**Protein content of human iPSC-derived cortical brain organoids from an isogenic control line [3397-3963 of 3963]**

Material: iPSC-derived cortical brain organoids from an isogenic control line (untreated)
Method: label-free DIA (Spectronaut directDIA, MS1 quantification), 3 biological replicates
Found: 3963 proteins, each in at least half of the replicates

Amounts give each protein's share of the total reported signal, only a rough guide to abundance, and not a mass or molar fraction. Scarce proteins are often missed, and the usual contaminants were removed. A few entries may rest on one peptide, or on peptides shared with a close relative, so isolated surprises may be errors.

GSTT1 [P30711]: 11 ppm; SUPV3L1 [Q8IYB8]: 11 ppm; DARS2 [Q6PI48]: 11 ppm; ULK3 [Q6PHR2]: 11 ppm; RAP2C [Q9Y3L5]: 11 ppm; PALD1 [Q9ULE6]: 11 ppm; C1orf50 [Q9BV19]: 11 ppm; CAMSAP2 [Q08AD1]: 11 ppm; SELENOF [O60613]: 11 ppm; TRMT1 [Q9NXH9]: 11 ppm; ATP2C1 [P98194]: 11 ppm; SFN [P31947]: 11 ppm; SPIRE1 [Q08AE8]: 11 ppm.
VAV2 [P52735]: 11 ppm; PRKCE [Q02156]: 11 ppm; TP53I3 [Q53FA7]: 11 ppm; DNAJB4 [Q9UDY4]: 11 ppm; MEN1 [O00255]: 11 ppm; CHD3 [Q12873]: 11 ppm; TBL3 [Q12788]: 11 ppm; WNT5B [Q9H1J7]: 11 ppm; MTFR2 [Q6P444]: 11 ppm; UHRF1 [Q96T88]: 11 ppm; RAPGEF1 [Q13905]: 11 ppm; VPS50 [Q96JG6]: 11 ppm; ENPP7/ENPP4 [Q6UWV6]: 11 ppm.
ZNF292 [O60281]: 11 ppm; EGLN1/EGLN3 [Q9GZT9]: 11 ppm; TXLNA [P40222]: 11 ppm; ATP6V1G1 [O75348]: 11 ppm; MMAB [Q96EY8]: 10 ppm; MIOS [Q9NXC5]: 10 ppm; KIF17 [Q9P2E2]: 10 ppm; ABRAXAS2 [Q15018]: 10 ppm; VCPIP1 [Q96JH7]: 10 ppm; GMPR2 [Q9P2T1]: 10 ppm; MRPS26 [Q9BYN8]: 10 ppm; ADAM10 [O14672]: 10 ppm; ZCCHC8 [Q6NZY4]: 10 ppm.
TRIM56 [Q9BRZ2]: 10 ppm; TBC1D10B [Q4KMP7]: 10 ppm; CRB2 [Q5IJ48]: 10 ppm; TRAF2 [Q12933]: 10 ppm; PFDN4 [Q9NQP4]: 10 ppm; GPX7 [Q96SL4]: 10 ppm; MYO9B [Q13459]: 10 ppm; C2orf76 [Q3KRA6]: 10 ppm; ATRX [P46100]: 10 ppm; NTMT1 [Q9BV86]: 10 ppm; MORF4L1 [Q9UBU8]: 10 ppm; VPS37C [A5D8V6]: 10 ppm; CHN1 [P15882]: 10 ppm.
SPC24 [Q8NBT2]: 10 ppm; RPAP1 [Q9BWH6]: 10 ppm; IDH3G [P51553]: 10 ppm; TSPAN6 [O43657]: 10 ppm; DHX29 [Q7Z478]: 10 ppm; CAV1 [Q03135]: 10 ppm; TGFBRAP1 [Q8WUH2]: 10 ppm; SPATS2L [Q9NUQ6]: 10 ppm; PHF24 [Q9UPV7]: 10 ppm; SEZ6L [Q9BYH1]: 10 ppm; CLUH [O75153]: 10 ppm; CDC16 [Q13042]: 10 ppm; PDP1 [Q9P0J1]: 9.9 ppm.
MRPS12 [O15235]: 9.9 ppm; FAM117B [Q6P1L5]: 9.9 ppm; TSR1 [Q2NL82]: 9.9 ppm; SCYL1 [Q96KG9]: 9.8 ppm; DHRS7B [Q6IAN0]: 9.8 ppm; LEO1 [Q8WVC0]: 9.8 ppm; DDX50 [Q9BQ39]: 9.8 ppm; GNPNAT1 [Q96EK6]: 9.8 ppm; KIAA1671 [Q9BY89]: 9.7 ppm; NAV1 [Q8NEY1]: 9.7 ppm; SLC35E1 [Q96K37]: 9.7 ppm; ENDOD1 [O94919]: 9.7 ppm; SLC38A7 [Q9NVC3]: 9.7 ppm.
SMG1 [Q96Q15]: 9.7 ppm; VIRMA [Q69YN4]: 9.7 ppm; PCID2 [Q5JVF3]: 9.7 ppm; MFSD10 [Q14728]: 9.7 ppm; NFIX [Q14938]: 9.7 ppm; SYN2 [Q92777]: 9.7 ppm; CHCHD6 [Q9BRQ6]: 9.6 ppm; COIL [P38432]: 9.6 ppm; BCL11A [Q9H165]: 9.6 ppm; NCKIPSD [Q9NZQ3]: 9.6 ppm; RSPO3 [Q9BXY4]: 9.6 ppm; MED1 [Q15648]: 9.6 ppm; UPF2 [Q9HAU5]: 9.6 ppm.
HOMER1 [Q86YM7]: 9.6 ppm; PPIE [Q9UNP9]: 9.6 ppm; DOCK1 [Q14185]: 9.5 ppm; UBE2L6 [O14933]: 9.5 ppm; MINPP1 [Q9UNW1]: 9.5 ppm; MARK2 [Q7KZI7]: 9.5 ppm; UBR1 [Q8IWV7]: 9.5 ppm; DCAF8 [Q5TAQ9]: 9.5 ppm; TFCP2L1 [Q9NZI6]: 9.5 ppm; CTDNEP1 [O95476]: 9.4 ppm; MADD [Q8WXG6]: 9.4 ppm; DCAF1 [Q9Y4B6]: 9.4 ppm; PLPPR3 [Q6T4P5]: 9.3 ppm.
RSBN1 [Q5VWQ0]: 9.3 ppm; CPSF4 [O95639]: 9.3 ppm; MRPL24 [Q96A35]: 9.3 ppm; ROBO2 [Q9HCK4]: 9.3 ppm; COL12A1 [Q99715]: 9.3 ppm; MTURN [Q8N3F0]: 9.3 ppm; ADAP1 [O75689]: 9.3 ppm; PRKD2 [Q9BZL6]: 9.3 ppm; SLC25A17 [O43808]: 9.3 ppm; RCL1 [Q9Y2P8]: 9.2 ppm; DDX49 [Q9Y6V7]: 9.2 ppm; ZNF532 [Q9HCE3]: 9.2 ppm; GNPDA2 [Q8TDQ7]: 9.2 ppm.
UBE2G2 [P60604]: 9.2 ppm; ISY1 [Q9ULR0]: 9.2 ppm; CAMK2A [Q9UQM7]: 9.1 ppm; ESYT1 [Q9BSJ8]: 9.1 ppm; DNAH8 [Q96JB1]: 9.1 ppm; RRBP1 [Q9P2E9]: 9 ppm; ANXA11 [P50995]: 9 ppm; PPM1F [P49593]: 9 ppm; FZD7/FZD2 [O75084]: 9 ppm; DCK [P27707]: 9 ppm; INTS5 [Q6P9B9]: 9 ppm; CNPY4 [Q8N129]: 9 ppm; LONRF2 [Q1L5Z9]: 9 ppm.
NPTX1 [Q15818]: 8.9 ppm; ARHGEF11 [O15085]: 8.9 ppm; FAM120B [Q96EK7]: 8.9 ppm; ARVCF [O00192]: 8.8 ppm; OBSCN-AS1 [Q96MR7]: 8.8 ppm; TRRAP [Q9Y4A5]: 8.8 ppm; ARHGAP5 [Q13017]: 8.8 ppm; UTP18 [Q9Y5J1]: 8.7 ppm; MYPN/PALLD [Q86TC9]: 8.7 ppm; DOLPP1 [Q86YN1]: 8.7 ppm; ARFGAP3 [Q9NP61]: 8.7 ppm; APIP [Q96GX9]: 8.7 ppm; GRID2 [O43424]: 8.7 ppm.
TBP [P20226]: 8.7 ppm; VPS13C [Q709C8]: 8.6 ppm; CHML [P26374]: 8.6 ppm; INTS3 [Q68E01]: 8.6 ppm; NSUN5 [Q96P11]: 8.5 ppm; LMF1 [Q96S06]: 8.5 ppm; UTP4 [Q969X6]: 8.5 ppm; DCP1A [Q9NPI6]: 8.5 ppm; XAB2 [Q9HCS7]: 8.5 ppm; ZNF618 [Q5T7W0]: 8.5 ppm; HMGA2 [P52926]: 8.4 ppm; POLD1 [P28340]: 8.4 ppm; ALAD [P13716]: 8.4 ppm.
CMSS1 [Q9BQ75]: 8.4 ppm; NUMBL [Q9Y6R0]: 8.4 ppm; GPR156 [Q8NFN8]: 8.4 ppm; DUS2 [Q9NX74]: 8.4 ppm; USP48 [Q86UV5]: 8.4 ppm; NT5DC3 [Q86UY8]: 8.4 ppm; ZMYM4 [Q5VZL5]: 8.3 ppm; SYMPK [Q92797]: 8.3 ppm; PRRC2A [P48634]: 8.3 ppm; ZNF462 [Q96JM2]: 8.2 ppm; HACE1 [Q8IYU2]: 8.2 ppm; WDR36 [Q8NI36]: 8.2 ppm; MRPL38 [Q96DV4]: 8.2 ppm.
SPTLC1 [O15269]: 8.2 ppm; TENM2 [Q9NT68]: 8.1 ppm; MYCBP2 [O75592]: 8.1 ppm; ANKS1A [Q92625]: 8.1 ppm; PHKB [Q93100]: 8.1 ppm; BABAM1 [Q9NWV8]: 8 ppm; FADD [Q13158]: 8 ppm; MED4 [Q9NPJ6]: 7.9 ppm; MINK1 [Q8N4C8]: 7.9 ppm; CLIP1 [P30622]: 7.9 ppm; HEATR1 [Q9H583]: 7.9 ppm; IGFBP2 [P18065]: 7.9 ppm; FGD4 [Q96M96]: 7.8 ppm.
COQ6 [Q9Y2Z9]: 7.8 ppm; TMEM132A [Q24JP5]: 7.8 ppm; CWC22 [Q9HCG8]: 7.8 ppm; RPS6KA1 [Q15418]: 7.8 ppm; MMRN1 [Q13201]: 7.8 ppm; DLG4 [P78352]: 7.8 ppm; DLG1 [Q12959]: 7.8 ppm; RMDN1 [Q96DB5]: 7.7 ppm; CTDSPL2 [Q05D32]: 7.7 ppm; UBE3C [Q15386]: 7.7 ppm; PARS2 [Q7L3T8]: 7.7 ppm; DDX56 [Q9NY93]: 7.7 ppm; KCTD7 [Q96MP8]: 7.7 ppm.
PUM3 [Q15397]: 7.6 ppm; B4GALT7 [Q9UBV7]: 7.6 ppm; MORF4L2 [Q15014]: 7.6 ppm; METAP2 [P50579]: 7.6 ppm; CERT1 [Q9Y5P4]: 7.6 ppm; VPS35L [Q7Z3J2]: 7.6 ppm; CBLN1 [P23435]: 7.6 ppm; SULT4A1 [Q9BR01]: 7.6 ppm; MLST8 [Q9BVC4]: 7.6 ppm; NLE1 [Q9NVX2]: 7.5 ppm; DES [P17661]: 7.5 ppm; TES [Q9UGI8]: 7.5 ppm; ARFGAP1 [Q8N6T3]: 7.5 ppm.
WNK3 [Q9BYP7]: 7.5 ppm; ITGAV [P06756]: 7.5 ppm; ARHGEF6 [Q15052]: 7.4 ppm; VPS8 [Q8N3P4]: 7.4 ppm; TRIM27/TRIM39 [P14373]: 7.4 ppm; ATG7 [O95352]: 7.4 ppm; MRPL4 [Q9BYD3]: 7.4 ppm; CNN2 [Q99439]: 7.4 ppm; ARL15 [Q9NXU5]: 7.4 ppm; COQ8A [Q8NI60]: 7.4 ppm; MPP2 [Q14168]: 7.3 ppm; GRWD1 [Q9BQ67]: 7.3 ppm; MAGI1 [Q96QZ7]: 7.3 ppm.
KLKB1 [P03952]: 7.3 ppm; PDCL3 [Q9H2J4]: 7.3 ppm; GSTZ1 [O43708]: 7.3 ppm; SDF2L1 [Q9HCN8]: 7.3 ppm; TNKS1BP1 [Q9C0C2]: 7.3 ppm; CFAP298 [P57076]: 7.3 ppm; CAMSAP1 [Q5T5Y3]: 7.2 ppm; THEM6 [Q8WUY1]: 7.2 ppm; PDLIM3 [Q53GG5]: 7.2 ppm; ABHD14A [Q9BUJ0]: 7.2 ppm; MOXD1 [Q6UVY6]: 7.2 ppm; LRIG1 [Q96JA1]: 7.2 ppm; AFAP1 [Q8N556]: 7.1 ppm.
GDAP2 [Q9NXN4]: 7.1 ppm; SORBS2 [O94875]: 7.1 ppm; COG5 [Q9UP83]: 7.1 ppm; SETMAR [Q53H47]: 7.1 ppm; SIN3B [O75182]: 7 ppm; ARG2 [P78540]: 7 ppm; CCNY [Q8ND76]: 7 ppm; AGTPBP1 [Q9UPW5]: 7 ppm; OCRL [Q01968]: 6.9 ppm; DDX52 [Q9Y2R4]: 6.9 ppm; SMARCA2 [P51531]: 6.9 ppm; NKIRAS2 [Q9NYR9]: 6.9 ppm; APOL1 [O14791]: 6.9 ppm.
LRRN1 [Q6UXK5]: 6.8 ppm; HMGCL [P35914]: 6.8 ppm; ADARB1 [P78563]: 6.8 ppm; RACGAP1 [Q9H0H5]: 6.7 ppm; ZFYVE1 [Q9HBF4]: 6.7 ppm; MGRN1 [O60291]: 6.7 ppm; NUCB2 [P80303]: 6.7 ppm; SPON1 [Q9HCB6]: 6.7 ppm; ACSS1 [Q9NUB1]: 6.6 ppm; VPS41 [P49754]: 6.6 ppm; RNF123 [Q5XPI4]: 6.6 ppm; ZC3H11A [O75152]: 6.6 ppm; AKTIP [Q9H8T0]: 6.6 ppm.
MTMR14 [Q8NCE2]: 6.6 ppm; HERC2 [O95714]: 6.5 ppm; TPRG1L [Q5T0D9]: 6.5 ppm; TSPAN4 [O14817]: 6.5 ppm; XPR1 [Q9UBH6]: 6.5 ppm; PWP2 [Q15269]: 6.5 ppm; SNRPC [P09234]: 6.4 ppm; KATNAL1 [Q9BW62]: 6.4 ppm; RASGRF1 [Q13972]: 6.4 ppm; PAX6 [P26367]: 6.4 ppm; ANK3 [Q12955]: 6.4 ppm; CHPF [Q8IZ52]: 6.3 ppm; RTL1 [A6NKG5]: 6.3 ppm.
WASL [O00401]: 6.3 ppm; MOSPD2 [Q8NHP6]: 6.3 ppm; RIT1 [Q92963]: 6.3 ppm; AAMP [Q13685]: 6.2 ppm; PRRC2B [Q5JSZ5]: 6.2 ppm; HS3ST3B1/HS3ST3A1 [Q9Y662]: 6.2 ppm; MRPS7 [Q9Y2R9]: 6.2 ppm; DPEP3 [Q9H4B8]: 6.1 ppm; CNTNAP2 [Q9UHC6]: 6.1 ppm; ARMCX2 [Q7L311]: 6.1 ppm; PXK [Q7Z7A4]: 6.1 ppm; TBC1D22A [Q8WUA7]: 6 ppm; ASCC2 [Q9H1I8]: 6 ppm.
XPO6 [Q96QU8]: 6 ppm; PPP4R1 [Q8TF05]: 6 ppm; NT5C3B [Q969T7]: 6 ppm; PRKAB2 [O43741]: 6 ppm; SLC27A1 [Q6PCB7]: 6 ppm; WWP2 [O00308]: 5.9 ppm; ATG9A [Q7Z3C6]: 5.9 ppm; PSME3IP1 [Q9GZU8]: 5.9 ppm; RPF1 [Q9H9Y2]: 5.9 ppm; CAMK1 [Q14012]: 5.9 ppm; IBA57 [Q5T440]: 5.8 ppm; PDE1C [Q14123]: 5.8 ppm; HTT [P42858]: 5.8 ppm.
ZFP91 [Q96JP5]: 5.8 ppm; STK11IP [Q8N1F8]: 5.8 ppm; CAND2 [O75155]: 5.8 ppm; RRP1 [P56182]: 5.7 ppm; SLC16A2 [P36021]: 5.7 ppm; EPB41L4B/EPB41L5 [Q9H329]: 5.7 ppm; SLC39A7 [Q92504]: 5.7 ppm; PCDHGB7/PCDHGB6 [Q9Y5F8]: 5.6 ppm; SSR3 [Q9UNL2]: 5.6 ppm; ABHD4 [Q8TB40]: 5.6 ppm; PICK1 [Q9NRD5]: 5.6 ppm; HEATR5B [Q9P2D3]: 5.6 ppm; TBPL1 [P62380]: 5.6 ppm.
SOAT1 [P35610]: 5.6 ppm; SELENOS [Q9BQE4]: 5.5 ppm; PIH1D1 [Q9NWS0]: 5.5 ppm; HNMT [P50135]: 5.4 ppm; PDPR [Q8NCN5]: 5.4 ppm; ADCK1 [Q86TW2]: 5.4 ppm; MANEAL [Q5VSG8]: 5.4 ppm; ORC5 [O43913]: 5.4 ppm; DICER1 [Q9UPY3]: 5.4 ppm; GOLGA4 [Q13439]: 5.4 ppm; PPP1R9A [Q9ULJ8]: 5.4 ppm; IDS [P22304]: 5.3 ppm; PIP5K1A [Q99755]: 5.3 ppm.
METTL13 [Q8N6R0]: 5.2 ppm; TRPM4 [Q8TD43]: 5.2 ppm; ARFGAP2 [Q8N6H7]: 5.2 ppm; WRAP53 [Q9BUR4]: 5.2 ppm; APBB1 [O00213]: 5.2 ppm; TELO2 [Q9Y4R8]: 5.2 ppm; NF2 [P35240]: 5.2 ppm; UNC119 [Q13432]: 5.1 ppm; CREB1 [P16220]: 5.1 ppm; HMBS [P08397]: 5.1 ppm; MTMR7 [Q9Y216]: 5 ppm; PIR [O00625]: 5 ppm; DAXX [Q9UER7]: 5 ppm.
ANTXR1 [Q9H6X2]: 4.9 ppm; EXOSC3 [Q9NQT5]: 4.9 ppm; PDCD2L [Q9BRP1]: 4.9 ppm; SNTB2 [Q13425]: 4.9 ppm; CENPC [Q03188]: 4.9 ppm; SNX17 [Q15036]: 4.9 ppm; DHX8 [Q14562]: 4.9 ppm; HS6ST2 [Q96MM7]: 4.8 ppm; DIP2A [Q14689]: 4.8 ppm; NUBP1 [P53384]: 4.8 ppm; NSMCE4A [Q9NXX6]: 4.8 ppm; ENC1 [O14682]: 4.8 ppm; TOMM5 [Q8N4H5]: 4.8 ppm.
CBX4 [O00257]: 4.8 ppm; UAP1L1 [Q3KQV9]: 4.7 ppm; GOSR2 [O14653]: 4.7 ppm; JAKMIP1 [Q96N16]: 4.7 ppm; VPS52 [Q8N1B4]: 4.7 ppm; MTPAP [Q9NVV4]: 4.7 ppm; TOR1AIP1 [Q5JTV8]: 4.7 ppm; HECA [Q9UBI9]: 4.7 ppm; BRAT1 [Q6PJG6]: 4.6 ppm; ICMT [O60725]: 4.6 ppm; XPC [Q01831]: 4.6 ppm; TDRD15 [B5MCY1]: 4.6 ppm; URI1 [O94763]: 4.5 ppm.
IDUA [P35475]: 4.5 ppm; ZMAT2 [Q96NC0]: 4.5 ppm; FAM234A [Q9H0X4]: 4.4 ppm; PEX10 [O60683]: 4.4 ppm; HACD2 [Q6Y1H2]: 4.4 ppm; DENND4B [O75064]: 4.4 ppm; HEATR5A [Q86XA9]: 4.3 ppm; ERCC4 [Q92889]: 4.3 ppm; IFT81 [Q8WYA0]: 4.3 ppm; SLC6A1 [P30531]: 4.3 ppm; MAPK14 [Q16539]: 4.3 ppm; VASP [P50552]: 4.3 ppm; COG2 [Q14746]: 4.2 ppm.
PRPSAP1 [Q14558]: 4.2 ppm; BDP1 [A6H8Y1]: 4.2 ppm; TOR1A [O14656]: 4.2 ppm; CHST3 [Q7LGC8]: 4.2 ppm; PSD3 [Q9NYI0]: 4.2 ppm; BAG1 [Q99933]: 4.2 ppm; TXNDC12 [O95881]: 4.2 ppm; PODXL2 [Q9NZ53]: 4.1 ppm; MICOS13 [Q5XKP0]: 4.1 ppm; VWA8 [A3KMH1]: 4 ppm; TBCEL [Q5QJ74]: 4 ppm; CIAO2A [Q9H5X1]: 4 ppm; MCOLN1 [Q9GZU1]: 4 ppm.
JUP [P14923]: 4 ppm; ABCA3 [Q99758]: 4 ppm; DAPK1 [P53355]: 4 ppm; SVIL [O95425]: 4 ppm; TOX4 [O94842]: 4 ppm; VPS39 [Q96JC1]: 4 ppm; CPEB4 [Q17RY0]: 3.9 ppm; KALRN [O60229]: 3.9 ppm; CLPB [Q9H078]: 3.9 ppm; MEGF8 [Q7Z7M0]: 3.9 ppm; NCAPD2 [Q15021]: 3.9 ppm; SURF6 [O75683]: 3.8 ppm; UTP20 [O75691]: 3.8 ppm.
KIF1C [O43896]: 3.8 ppm; TARS2 [Q9BW92]: 3.8 ppm; MT-ND4 [P03905]: 3.8 ppm; ALAS1 [P13196]: 3.7 ppm; FAM110B [Q8TC76]: 3.7 ppm; PLEKHA5 [Q9HAU0]: 3.7 ppm; ANO8 [Q9HCE9]: 3.7 ppm; ZC3H14 [Q6PJT7]: 3.7 ppm; FBN1 [P35555]: 3.7 ppm; INTS15 [Q96N11]: 3.7 ppm; UPRT [Q96BW1]: 3.7 ppm; BID [P55957]: 3.6 ppm; SLC12A2 [P55011]: 3.6 ppm.
HERC1 [Q15751]: 3.6 ppm; PARG [Q86W56]: 3.6 ppm; PLPP6 [Q8IY26]: 3.6 ppm; LGI2 [Q8N0V4]: 3.6 ppm; ZBTB38 [Q8NAP3]: 3.6 ppm; CHL1 [O00533]: 3.5 ppm; UBR5 [O95071]: 3.5 ppm; BRF1 [Q92994]: 3.5 ppm; RXRB [P28702]: 3.5 ppm; PARP16 [Q8N5Y8]: 3.5 ppm; PLXNA2 [O75051]: 3.4 ppm; NUMB [P49757]: 3.4 ppm; TUBAL3 [A6NHL2]: 3.4 ppm.
GAS6 [Q14393]: 3.3 ppm; INTS1 [Q8N201]: 3.3 ppm; MED23 [Q9ULK4]: 3.3 ppm; PLCB3 [Q01970]: 3.3 ppm; TAF5 [Q15542]: 3.2 ppm; TLR10 [Q9BXR5]: 3.2 ppm; SAAL1 [Q96ER3]: 3.2 ppm; ARHGEF1 [Q92888]: 3.2 ppm; CUTA [O60888]: 3.2 ppm; RPAP3 [Q9H6T3]: 3.1 ppm; GLS [O94925]: 3.1 ppm; NEBL [O76041]: 3.1 ppm; MIF4GD [A9UHW6]: 3.1 ppm.
GRIA2 [P42262]: 3 ppm; GABRG2 [P18507]: 3 ppm; PCBP4 [P57723]: 3 ppm; ARID1A [O14497]: 3 ppm; NGEF [Q8N5V2]: 3 ppm; PSD [A5PKW4]: 2.9 ppm; WSCD1 [Q658N2]: 2.9 ppm; GPRIN1 [Q7Z2K8]: 2.9 ppm; USP19 [O94966]: 2.9 ppm; EPS15 [P42566]: 2.8 ppm; TBR1 [Q16650]: 2.8 ppm; RBM19 [Q9Y4C8]: 2.8 ppm; PPP1R18 [Q6NYC8]: 2.8 ppm.
NDUFS6 [O75380]: 2.8 ppm; DDX51 [Q8N8A6]: 2.7 ppm; METTL9 [Q9H1A3]: 2.7 ppm; ZNF410 [Q86VK4]: 2.7 ppm; SNX8 [Q9Y5X2]: 2.7 ppm; TTC4 [O95801]: 2.7 ppm; LAMB2 [P55268]: 2.7 ppm; TNFRSF10B [O14763]: 2.7 ppm; PBX1 [P40424]: 2.7 ppm; PIK3C3 [Q8NEB9]: 2.7 ppm; BCL11B [Q9C0K0]: 2.7 ppm; YBX3 [P16989]: 2.7 ppm; CCDC73 [Q6ZRK6]: 2.6 ppm.
DYNC2H1 [Q8NCM8]: 2.6 ppm; TGS1 [Q96RS0]: 2.6 ppm; INTS11 [Q5TA45]: 2.6 ppm; PCDH1 [Q08174]: 2.5 ppm; VPS37B [Q9H9H4]: 2.5 ppm; CNOT4 [O95628]: 2.5 ppm; TCEAL5 [Q5H9L2]: 2.5 ppm; DNAJC2 [Q99543]: 2.5 ppm; OCIAD2 [Q56VL3]: 2.5 ppm; GNG12 [Q9UBI6]: 2.5 ppm; PLCD3 [Q8N3E9]: 2.5 ppm; WDFY3 [Q8IZQ1]: 2.4 ppm; COG8 [Q96MW5]: 2.4 ppm.
SLC43A2 [Q8N370]: 2.4 ppm; TAB3 [Q8N5C8]: 2.4 ppm; MED12 [Q93074]: 2.4 ppm; PARN [O95453]: 2.4 ppm; PDE4DIP [Q5VU43]: 2.3 ppm; SESN1 [Q9Y6P5]: 2.2 ppm; TMEM128 [Q5BJH2]: 2.2 ppm; STX4 [Q12846]: 2.2 ppm; C3orf20 [Q8ND61]: 2.2 ppm; LIN28B [Q6ZN17]: 2.2 ppm; FEZ2 [Q9UHY8]: 2.2 ppm; AMFR [Q9UKV5]: 2.1 ppm; ZNF354B [Q96LW1]: 2.1 ppm.
INHBE [P58166]: 2.1 ppm; WHR1 [P49842]: 2.1 ppm; PRIM2 [P49643]: 2.1 ppm; ADO [Q96SZ5]: 2.1 ppm; HSPG2 [P98160]: 2.1 ppm; LNPEP [Q9UIQ6]: 2.1 ppm; ZNF608 [Q9ULD9]: 2 ppm; VEZF1 [Q14119]: 1.9 ppm; CD276 [Q5ZPR3]: 1.9 ppm; AMPD1 [P23109]: 1.9 ppm; DCAF13 [Q9NV06]: 1.9 ppm; TUT1 [Q9H6E5]: 1.9 ppm; RSU1 [Q15404]: 1.9 ppm.
FAM120C [Q9NX05]: 1.9 ppm; CNGA1 [P29973]: 1.9 ppm; ITPKB [P27987]: 1.9 ppm; CACNB3 [P54284]: 1.9 ppm; TBC1D10A [Q9BXI6]: 1.8 ppm; KCND2 [Q9NZV8]: 1.8 ppm; WDR81 [Q562E7]: 1.7 ppm; PAG1 [Q9NWQ8]: 1.7 ppm; PYM1 [Q9BRP8]: 1.7 ppm; ATG2B [Q96BY7]: 1.7 ppm; FHIP2B [Q86V87]: 1.6 ppm; UTP14A [Q9BVJ6]: 1.6 ppm; UAP1 [Q16222]: 1.6 ppm.
SH3BP4 [Q9P0V3]: 1.6 ppm; GDPGP1 [Q6ZNW5]: 1.5 ppm; PSME4 [Q14997]: 1.5 ppm; CHD1L [Q86WJ1]: 1.5 ppm; Mgu [P10746]: 1.5 ppm; FEZ1 [Q99689]: 1.4 ppm; CROT [Q9UKG9]: 1.4 ppm; CHPF2 [Q9P2E5]: 1.4 ppm; TIMP3 [P35625]: 1.4 ppm; FLRT1 [Q9NZU1]: 1.4 ppm; CDH13 [P55290]: 1.3 ppm; MSL1 [Q68DK7]: 1.3 ppm; GRAMD1A [Q96CP6]: 1.3 ppm.
ALG1 [Q9BT22]: 1.3 ppm; BAZ2A [Q9UIF9]: 1.3 ppm; PHC1 [P78364]: 1.3 ppm; TSC1 [Q92574]: 1.3 ppm; DERA [Q9Y315]: 1.2 ppm; HEPHL1 [Q6MZM0]: 1.2 ppm; TRH [P20396]: 1.2 ppm; PIPOX [Q9P0Z9]: 1.2 ppm; XKR4 [Q5GH76]: 1.2 ppm; LAMA5 [O15230]: 1.1 ppm; BMS1 [Q14692]: 1.1 ppm; EPPK1 [P58107]: 1 ppm; DIAPH1 [O60610]: 0.98 ppm.
CENPK [Q9BS16]: 0.96 ppm; NFX1 [Q12986]: 0.91 ppm; STX2 [P32856]: 0.9 ppm; NGFR [P08138]: 0.88 ppm; PWWP4 [A0A494C071]: 0.77 ppm; TMEM259 [Q4ZIN3]: 0.77 ppm; DKK3 [Q9UBP4]: 0.74 ppm; CCNK [O75909]: 0.66 ppm; LRBA [P50851]: 0.63 ppm; SGF29 [Q96ES7]: 0.55 ppm; MRPS2 [Q9Y399]: 0.54 ppm; NFKBIA [P25963]: 0.51 ppm; NABP2 [Q9BQ15]: 0.51 ppm.
MED14 [O60244]: 0.46 ppm; TENM4 [Q6N022]: 0.44 ppm; SPOCK1 [Q08629]: 0.43 ppm; URGCP [Q8TCY9]: 0.36 ppm; EPHA4 [P54764]: 0.34 ppm; SEC14L2 [O76054]: 0.33 ppm; CHRD [Q9H2X0]: 0.32 ppm; RYR1 [P21817]: 0.13 ppm.